== LOC110255172 Bile acid-CoA:amino acid N-acyltransferase, Sus scrofa [A0A287B8D4] ==

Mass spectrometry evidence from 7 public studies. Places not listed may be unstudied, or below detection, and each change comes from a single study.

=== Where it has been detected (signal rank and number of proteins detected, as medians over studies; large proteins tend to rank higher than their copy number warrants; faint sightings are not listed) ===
kidney  rank 440 of 3300 (1 study)
pancreas  rank 1000 of 6000 (1 study)
liver  rank 1700 of 5600 (1 study)
endometrium  rank 2200 of 5100 (1 study)

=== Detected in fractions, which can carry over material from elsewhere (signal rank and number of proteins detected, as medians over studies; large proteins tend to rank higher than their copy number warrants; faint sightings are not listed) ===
liver, microsomes  rank 110 of 1800 (1 study)
liver, microsomes  rank 350 of 1600 (1 study)
seminal plasma, extracellular vesicles  rank 500 of 1700 (1 study)